CNAG_04753 (Gluconolactonase) in Cryptococcus neoformans [J9VXY3]

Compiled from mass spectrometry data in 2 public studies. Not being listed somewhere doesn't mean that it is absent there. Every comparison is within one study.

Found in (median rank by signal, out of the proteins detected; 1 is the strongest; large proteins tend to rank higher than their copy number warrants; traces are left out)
  cultured cells: #2500 of 4400 (1 study)

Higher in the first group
  Cryptococcus neoformans KN99 cells; DMEM at 37°C and 5% CO2 vs YPD at 30°C, wild type: quantified only in WT DMEM (n=4)

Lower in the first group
  Cryptococcus neoformans serotype A strains cultured in YPD broth; hypervirulent isolate UgCl422 vs reference strain KN99α: 2.8× (n=4)